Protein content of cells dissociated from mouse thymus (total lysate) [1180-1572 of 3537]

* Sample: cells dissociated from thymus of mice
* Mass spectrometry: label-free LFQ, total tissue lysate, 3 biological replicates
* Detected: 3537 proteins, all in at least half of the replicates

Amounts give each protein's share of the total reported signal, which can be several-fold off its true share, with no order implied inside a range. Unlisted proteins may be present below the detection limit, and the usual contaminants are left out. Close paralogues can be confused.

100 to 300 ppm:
Gene,Description
Acad9,"Complex I assembly factor ACAD9, mitochondrial"
Acat2,"Acetyl-CoA acetyltransferase, cytosolic"
Acot13,Acyl-coenzyme A thioesterase 13
Acp1,Low molecular weight phosphotyrosine protein phosphatase
Ap2a1,AP-2 complex subunit alpha-1
Ap2m1,AP-2 complex subunit mu
Arl3,ADP-ribosylation factor-like protein 3
Arl6ip5,PRA1 family protein 3
As3mt,Arsenite methyltransferase
Atp1b1,Sodium/potassium-transporting ATPase subunit beta-1
Atxn10,Ataxin-10
Bax,Apoptosis regulator BAX
Camk2d,Calcium/calmodulin-dependent protein kinase type II subunit delta
Ccdc124,Coiled-coil domain-containing protein 124
Ccdc88b,Coiled-coil domain-containing protein 88B
Ccm2,Cerebral cavernous malformations protein 2 homolog
Cd4,T-cell surface glycoprotein CD4
Cd47,Leukocyte surface antigen CD47
Ckb,Creatine kinase B-type
Cnpy4,Protein canopy homolog 4
Cox6b1,Cytochrome c oxidase subunit 6B1
Csnk2a2,Casein kinase II subunit alpha'
Csnk2b,Casein kinase II subunit beta
Ctps2,CTP synthase 2
Cul4b,Cullin-4B
Dcaf8,DDB1- and CUL4-associated factor 8
Ddi2,Protein DDI1 homolog 2
Dpm1,Dolichol-phosphate mannosyltransferase subunit 1
Efhd2,EF-hand domain-containing protein D2
Elac2,Zinc phosphodiesterase ELAC protein 2
Exosc10,Exosome complex component 10
Galk2,N-acetylgalactosamine kinase
Gorasp2,Golgi reassembly-stacking protein 2
Grhpr,Glyoxylate reductase/hydroxypyruvate reductase
Gsto1,Glutathione S-transferase omega-1
H2-Ab1,"H-2 class II histocompatibility antigen, A beta chain"
Hsdl2,Hydroxysteroid dehydrogenase-like protein 2
Idh3g,"Isocitrate dehydrogenase [NAD] subunit gamma 1, mitochondrial"
Igf2r,Cation-independent mannose-6-phosphate receptor
Ilvbl,2-hydroxyacyl-CoA lyase 2
Ipo9,Importin-9
Itgb1,Integrin beta-1
Lancl2,LanC-like protein 2
Lmnb1,Lamin-B1
Lztfl1,Leucine zipper transcription factor-like protein 1
Mat2b,Methionine adenosyltransferase 2 subunit beta
Mrpl12,Large ribosomal subunit protein bL12m
Mrps23,Small ribosomal subunit protein mS23
Naa50,N-alpha-acetyltransferase 50
Nck1,SH2/SH3 adapter protein Nck1
Ndufa6,NADH dehydrogenase [ubiquinone] 1 alpha subcomplex subunit 6
Ndufb7,NADH dehydrogenase [ubiquinone] 1 beta subcomplex subunit 7
Ndufs5,NADH dehydrogenase [ubiquinone] iron-sulfur protein 5
Ndufv2,"NADH dehydrogenase [ubiquinone] flavoprotein 2, mitochondrial"
Nmt1,Glycylpeptide N-tetradecanoyltransferase 1
Nomo1,BOS complex subunit NOMO1
Oat,"Ornithine aminotransferase, mitochondrial"
Oga,Protein O-GlcNAcase
Osgep,tRNA N6-adenosine threonylcarbamoyltransferase
Pabpn1,Polyadenylate-binding protein 2
Pcnp,PEST proteolytic signal-containing nuclear protein
Pgm1,Phosphoglucomutase-1
Pgm2l1,"Glucose 1,6-bisphosphate synthase"
Pin1,Peptidyl-prolyl cis-trans isomerase NIMA-interacting 1
Pml,Protein PML
Pmpca,Mitochondrial-processing peptidase subunit alpha
Pola2,DNA polymerase alpha subunit B
Ppm1h,Protein phosphatase 1H
Ppp2r5c,Serine/threonine-protein phosphatase 2A 56 kDa regulatory subunit gamma isoform
Ppp3cb,Serine/threonine-protein phosphatase 2B catalytic subunit beta isoform
Ppt1,Palmitoyl-protein thioesterase 1
Psph,Phosphoserine phosphatase
Ptprf,Receptor-type tyrosine-protein phosphatase F
Rab1a,Ras-related protein Rab-1A
Rab21,Ras-related protein Rab-21
Rab2a,Ras-related protein Rab-2A
Rab6a,Ras-related protein Rab-6A
Rangap1,Ran GTPase-activating protein 1
Rela,Transcription factor p65
Rtf1,RNA polymerase-associated protein RTF1 homolog
Satb1,DNA-binding protein SATB1
Scfd1,Sec1 family domain-containing protein 1
Sec63,Translocation protein SEC63 homolog
Sf3b1,Splicing factor 3B subunit 1
Sfxn3,Sideroflexin-3
Skic8,Superkiller complex protein 8
Snx6,Sorting nexin-6
Spag9,C-Jun-amino-terminal kinase-interacting protein 4
Supt16h,FACT complex subunit SPT16
Tapbp,Tapasin
Tbl1xr1,F-box-like/WD repeat-containing protein TBL1XR1
Tes,Testin
Tial1,Nucleolysin TIAR
Timm8a1,Mitochondrial import inner membrane translocase subunit Tim8 A
Tmed2,Transmembrane emp24 domain-containing protein 2
Tmsb4x,Thymosin beta-4
Trmt112,Multifunctional methyltransferase subunit TRM112-like protein
Txndc5,Thioredoxin domain-containing protein 5
Tyms,Thymidylate synthase
Ube2c,Ubiquitin-conjugating enzyme E2 C
Ube2h,Ubiquitin-conjugating enzyme E2 H
Ubr5,E3 ubiquitin-protein ligase UBR5
Ubxn1,UBX domain-containing protein 1
Wbp2,WW domain-binding protein 2
Zc3h18,Zinc finger CCCH domain-containing protein 18

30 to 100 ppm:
Gene name,Description
Abcb7,"Iron-sulfur clusters transporter ABCB7, mitochondrial"
Ablim1,Actin-binding LIM protein 1
Acap1,"Arf-GAP with coiled-coil, ANK repeat and PH domain-containing protein 1"
Acbd3,Golgi resident protein GCP60
Acot9/Acot10,"Acyl-coenzyme A thioesterase 9, mitochondrial"
Acsl5,Long-chain-fatty-acid--CoA ligase 5
Acss1,"Acetyl-coenzyme A synthetase 2-like, mitochondrial"
Acss2,"Acetyl-coenzyme A synthetase, cytoplasmic"
Add1,Alpha-adducin
Adpgk,ADP-dependent glucokinase
Adprs,ADP-ribosylhydrolase ARH3
Adrm1,Proteasomal ubiquitin receptor ADRM1
Afg2a,ATPase family gene 2 protein homolog A
Agfg2,Arf-GAP domain and FG repeat-containing protein 2
Agps,"Alkyldihydroxyacetonephosphate synthase, peroxisomal"
Ahcyl1,S-adenosylhomocysteine hydrolase-like protein 1
Ahcyl2,Putative adenosylhomocysteinase 3
Aldh1b1,"Aldehyde dehydrogenase X, mitochondrial"
Aldh3a2,Aldehyde dehydrogenase family 3 member A2
Ampd2,AMP deaminase 2
Ankrd13a,Ankyrin repeat domain-containing protein 13A
Ap1m1,AP-1 complex subunit mu-1
Ap3b1,AP-3 complex subunit beta-1
Aprt,Adenine phosphoribosyltransferase
Arf6,ADP-ribosylation factor 6
Arfgap2,ADP-ribosylation factor GTPase-activating protein 2
Asl,Argininosuccinate lyase
Atad1,Outer mitochondrial transmembrane helix translocase
Atp5mf,"ATP synthase F(0) complex subunit f, mitochondrial"
Atp6v1h,V-type proton ATPase subunit H
B2m,Beta-2-microglobulin
Bag1,BAG family molecular chaperone regulator 1
Bles03,UPF0696 protein C11orf68 homolog
Bloc1s5,Biogenesis of lysosome-related organelles complex 1 subunit 5
Bola2,BolA-like protein 2
Brox,BRO1 domain-containing protein BROX
Camk1d,Calcium/calmodulin-dependent protein kinase type 1D
Capg,Macrophage-capping protein
Cars1,"Cysteine--tRNA ligase, cytoplasmic"
Casp2,Caspase-2
Cast,Calpastatin
Ccdc47,PAT complex subunit CCDC47
Cd3d,T-cell surface glycoprotein CD3 delta chain
Cd3g,T-cell surface glycoprotein CD3 gamma chain
Cdipt,CDP-diacylglycerol--inositol 3-phosphatidyltransferase
Cdk6,Cyclin-dependent kinase 6
Celf1,CUGBP Elav-like family member 1
Chchd2,Coiled-coil-helix-coiled-coil-helix domain-containing protein 2
Cks2,Cyclin-dependent kinases regulatory subunit 2
Clns1a,Methylosome subunit pICln
Clta,Clathrin light chain A
Copg2,Coatomer subunit gamma-2
Cops3,COP9 signalosome complex subunit 3
Cops8,COP9 signalosome complex subunit 8
Coq9,"Ubiquinone biosynthesis protein COQ9, mitochondrial"
Cox6c,Cytochrome c oxidase subunit 6C
Cpne3,Copine-3
Cpt1a,"Carnitine O-palmitoyltransferase 1, liver isoform"
Crnkl1,Crooked neck-like protein 1
Csnk1a1,Casein kinase I isoform alpha
Cstf2,Cleavage stimulation factor subunit 2
Ctnnbl1,Beta-catenin-like protein 1
Cul2,Cullin-2
Cwf19l1,CWF19-like protein 1
Cybc1,Cytochrome b-245 chaperone 1
Dap3,Small ribosomal subunit protein mS29
Ddah2,Putative hydrolase DDAH2
Ddx42,ATP-dependent RNA helicase DDX42
Dhcr7,7-dehydrocholesterol reductase
Dhrs1,Dehydrogenase/reductase SDR family member 1
Dhrs4,Dehydrogenase/reductase SDR family member 4
Dhx36,ATP-dependent DNA/RNA helicase DHX36
Dlg1,Disks large homolog 1
Dnajb11,DnaJ homolog subfamily B member 11
Dnajb4,DnaJ homolog subfamily B member 4
Dnajc2,DnaJ homolog subfamily C member 2
Dnajc3,DnaJ homolog subfamily C member 3
Drg1,Developmentally-regulated GTP-binding protein 1
Dstn,Destrin
Dync1i2,Cytoplasmic dynein 1 intermediate chain 2
Dync1li1,Cytoplasmic dynein 1 light intermediate chain 1
Dynll1,"Dynein light chain 1, cytoplasmic"
Dynlrb1,Dynein light chain roadblock-type 1
Ebp,"3-beta-hydroxysteroid-Delta(8),Delta(7)-isomerase"
Ech1,"Delta(3,5)-Delta(2,4)-dienoyl-CoA isomerase, mitochondrial"
Eci2,Enoyl-CoA delta isomerase 2
Eef1e1,Eukaryotic translation elongation factor 1 epsilon-1
Eif5b,Eukaryotic translation initiation factor 5B
Elf1,ETS-related transcription factor Elf-1
Emd,Emerin
Eps15,Epidermal growth factor receptor substrate 15
Eps15l1,Epidermal growth factor receptor substrate 15-like 1
Faf1,FAS-associated factor 1
Fam136a,Protein FAM136A
Fam162a,Protein FAM162A
Fdps,Farnesyl pyrophosphate synthase
Flii,Protein flightless-1 homolog
Fmr1,Fragile X messenger ribonucleoprotein 1
Fto,Alpha-ketoglutarate-dependent dioxygenase FTO
G3bp2,Ras GTPase-activating protein-binding protein 2
Gabpb1,GA-binding protein subunit beta-1
Gak,Cyclin-G-associated kinase
Gcn1,Stalled ribosome sensor GCN1
Gemin5,Gem-associated protein 5
Glb1,Beta-galactosidase
Glrx5,"Glutaredoxin-related protein 5, mitochondrial"
Gmppb,Mannose-1-phosphate guanylyltransferase catalytic subunit beta
Gmpr2,GMP reductase 2
Gnpda1,Glucosamine-6-phosphate deaminase 1
Golga2,Golgin subfamily A member 2
Gstt2,Glutathione S-transferase theta-2
Gtf2f1,General transcription factor IIF subunit 1
H3-3a/H3c2/H3c1/…,Histone H3.3
Hdhd2,Haloacid dehalogenase-like hydrolase domain-containing protein 2
Hdhd5,Haloacid dehalogenase-like hydrolase domain-containing 5
Hexim1,Protein HEXIM1
Hmgb3,High mobility group protein B3
Hnrnpdl,Heterogeneous nuclear ribonucleoprotein D-like
Hsdl1,Inactive hydroxysteroid dehydrogenase-like protein 1
Hspa14,Heat shock 70 kDa protein 14
Iah1,Isoamyl acetate-hydrolyzing esterase 1 homolog
Iars2,"Isoleucine--tRNA ligase, mitochondrial"
Icam2,Intercellular adhesion molecule 2
Ikbkb,Inhibitor of nuclear factor kappa-B kinase subunit beta
Ilk,Scaffold protein ILK
Inpp5b,"Type II inositol 1,4,5-trisphosphate 5-phosphatase"
Isyna1,Inositol-3-phosphate synthase 1
Iws1,Protein IWS1 homolog
Jpt2,Jupiter microtubule associated homolog 2
Kcnab2,Voltage-gated potassium channel subunit beta-2
Khdrbs1,"KH domain-containing, RNA-binding, signal transduction-associated protein 1"
Kif1b,Kinesin-like protein KIF1B
Kpna4,Importin subunit alpha-3
Lamp1,Lysosome-associated membrane glycoprotein 1
Lancl1,Glutathione S-transferase LANCL1
Lims1,LIM and senescent cell antigen-like-containing domain protein 1
Lrch4,Leucine-rich repeat and calponin homology domain-containing protein 4
Lrrfip1,Leucine-rich repeat flightless-interacting protein 1
Lxn,Latexin
M6pr,Cation-dependent mannose-6-phosphate receptor
Map1s,Microtubule-associated protein 1S
Map2k6,Dual specificity mitogen-activated protein kinase kinase 6
Mdp1,Magnesium-dependent phosphatase 1
Memo1,Protein MEMO1
Mier1,Mesoderm induction early response protein 1
Mocs3,Adenylyltransferase and sulfurtransferase MOCS3
Mrpl37,Large ribosomal subunit protein mL37
Mrpl4,Large ribosomal subunit protein uL4m
Mrpl41,Large ribosomal subunit protein mL41
Mrps7,Small ribosomal subunit protein uS7m
Mrps9,Small ribosomal subunit protein uS9m
Mrto4,mRNA turnover protein 4 homolog
Msi2,RNA-binding protein Musashi homolog 2
mt-Co3,Cytochrome c oxidase subunit 3
Mtarc2,Mitochondrial amidoxime reducing component 2
Mtch2,Mitochondrial carrier homolog 2
Mtdh,Protein LYRIC
Myl3,Myosin light chain 3
Naxe,NAD(P)H-hydrate epimerase
Ndrg3,Protein NDRG3
Ndufa12,NADH dehydrogenase [ubiquinone] 1 alpha subcomplex subunit 12
Ndufa5,NADH dehydrogenase [ubiquinone] 1 alpha subcomplex subunit 5
Ndufs6,"NADH dehydrogenase [ubiquinone] iron-sulfur protein 6, mitochondrial"
Ndufs8,"NADH dehydrogenase [ubiquinone] iron-sulfur protein 8, mitochondrial"
Necap2,Adaptin ear-binding coat-associated protein 2
Nedd4,E3 ubiquitin-protein ligase NEDD4
Nek7,Serine/threonine-protein kinase Nek7
Nfkb1,Nuclear factor NF-kappa-B p105 subunit
Nipsnap2,Protein NipSnap homolog 2
Nploc4,Nuclear protein localization protein 4 homolog
Nr3c1,Glucocorticoid receptor
Nub1,NEDD8 ultimate buster 1
Nudcd1,NudC domain-containing protein 1
Nudcd2,NudC domain-containing protein 2
Nudt21,Cleavage and polyadenylation specificity factor subunit 5
Ociad1,OCIA domain-containing protein 1
Ogfr,Opioid growth factor receptor
Osbpl11,Oxysterol-binding protein-related protein 11
Osbpl8,Oxysterol-binding protein-related protein 8
P01852,T-cell receptor beta-1 chain C region
Pacs1,Phosphofurin acidic cluster sorting protein 1
Pafah1b2,Platelet-activating factor acetylhydrolase IB subunit alpha2
Pbk,Lymphokine-activated killer T-cell-originated protein kinase
Pccb,"Propionyl-CoA carboxylase beta chain, mitochondrial"
Pcif1,mRNA (2'-O-methyladenosine-N(6)-)-methyltransferase
Pdap1,28 kDa heat- and acid-stable phosphoprotein
Pdcd10,Programmed cell death protein 10
Pdhx,"Pyruvate dehydrogenase protein X component, mitochondrial"
Pdlim5,PDZ and LIM domain protein 5
Pes1,Pescadillo homolog
Pfdn5,Prefoldin subunit 5
Phax,Phosphorylated adapter RNA export protein
Pitpnb,Phosphatidylinositol transfer protein beta isoform
Pmpcb,Mitochondrial-processing peptidase subunit beta
Ppih,Peptidyl-prolyl cis-trans isomerase H
Ppm1a,Protein phosphatase 1A
Ppp1r11,E3 ubiquitin-protein ligase PPP1R11
Ppp1r12a,Protein phosphatase 1 regulatory subunit 12A
Ppp1r8,Nuclear inhibitor of protein phosphatase 1
Prim2,DNA primase large subunit
Prkcq,Protein kinase C theta type
Prmt5,Protein arginine N-methyltransferase 5
Prpsap1,Phosphoribosyl pyrophosphate synthase-associated protein 1
Prrc2a,Protein PRRC2A
Psmb10,Proteasome subunit beta type-10
Psmb9,Proteasome subunit beta type-9
Ptk2b,Protein-tyrosine kinase 2-beta
Ptpn18,Tyrosine-protein phosphatase non-receptor type 18
Purb,Transcriptional regulator protein Pur-beta
Pwp1,Periodic tryptophan protein 1 homolog
Q6PIU9,Uncharacterized protein FLJ45252 homolog
Ralb,Ras-related protein Ral-B
Rbm22,Pre-mRNA-splicing factor RBM22
Rcn2,Reticulocalbin-2
Rfc3,Replication factor C subunit 3
Rfc5,Replication factor C subunit 5
Rgs10,Regulator of G-protein signaling 10
Rnaseh2b,Ribonuclease H2 subunit B
Rnaseh2c,Ribonuclease H2 subunit C
Rnaset2b/Rnaset2a,Ribonuclease T2-B
Rnh1,Ribonuclease inhibitor
Rock1,Rho-associated protein kinase 1
Rpl29,Large ribosomal subunit protein eL29
Rtn4,Reticulon-4
RTRAF,"RNA transcription, translation and transport factor protein"
S100a13,Protein S100-A13
Safb,Scaffold attachment factor B1
Sec61a1/Sec61a2,Protein transport protein Sec61 subunit alpha isoform 1
Sf3a1,Splicing factor 3A subunit 1
Sh3bp1,SH3 domain-binding protein 1
Sh3gl1,Endophilin-A2
Sirt1,NAD-dependent protein deacetylase sirtuin-1
Sit1,Signaling threshold-regulating transmembrane adapter 1
Skap1,Src kinase-associated phosphoprotein 1
Sms,Spermine synthase
Snap29,Synaptosomal-associated protein 29
Snrpa,U1 small nuclear ribonucleoprotein A
Snrpa1,U2 small nuclear ribonucleoprotein A'
Snw1,SNW domain-containing protein 1
Snx12,Sorting nexin-12
Snx3,Sorting nexin-3
Soat1,Sterol O-acyltransferase 1
Spag7,Sperm-associated antigen 7
Spn,Leukosialin
Srbd1,S1 RNA-binding domain-containing protein 1
Ssr1,Translocon-associated protein subunit alpha
Ssr4,Translocon-associated protein subunit delta
Stat3,Signal transducer and activator of transcription 3
Stt3b,Dolichyl-diphosphooligosaccharide--protein glycosyltransferase subunit STT3B
Surf4,Surfeit locus protein 4
Syk,Tyrosine-protein kinase SYK
Tap1,Antigen peptide transporter 1
Tbc1d13,TBC1 domain family member 13
Tbca,Tubulin-specific chaperone A
Tbcb,Tubulin-folding cofactor B
Them6,Protein THEM6
Tle3,Transducin-like enhancer protein 3
Tmem43,Transmembrane protein 43
Tnpo3,Transportin-3
Tomm22,Mitochondrial import receptor subunit TOM22 homolog
Tpd52l2,Tumor protein D54
Trim56,E3 ubiquitin-protein ligase TRIM56
Trnt1,"CCA tRNA nucleotidyltransferase 1, mitochondrial"
Tsr1,Pre-rRNA-processing protein TSR1 homolog
Ttc38,Tetratricopeptide repeat protein 38
Twf1,Twinfilin-1
Txndc12,Thioredoxin domain-containing protein 12
U2af1,Splicing factor U2AF 35 kDa subunit
Uba3,NEDD8-activating enzyme E1 catalytic subunit
Ube4b,Ubiquitin conjugation factor E4 B
Ubxn7,UBX domain-containing protein 7
Ufc1,Ubiquitin-fold modifier-conjugating enzyme 1
Ufd1,Ubiquitin recognition factor in ER-associated degradation protein 1
Uqcr10,Cytochrome b-c1 complex subunit 9
Uqcrfs1,"Cytochrome b-c1 complex subunit Rieske, mitochondrial"
Uqcrq,Cytochrome b-c1 complex subunit 8
Urod,Uroporphyrinogen decarboxylase
Usp19,Ubiquitin carboxyl-terminal hydrolase 19
Vat1,Synaptic vesicle membrane protein VAT-1 homolog
Was,Actin nucleation-promoting factor WAS
Wasf2,Actin-binding protein WASF2
Wbp11,WW domain-binding protein 11
Wipf1,WAS/WASL-interacting protein family member 1
Xpc,DNA repair protein complementing XP-C cells homolog
Xpnpep1,Xaa-Pro aminopeptidase 1
Xpo5,Exportin-5
Xrcc6,X-ray repair cross-complementing protein 6
Zcchc8,Zinc finger CCHC domain-containing protein 8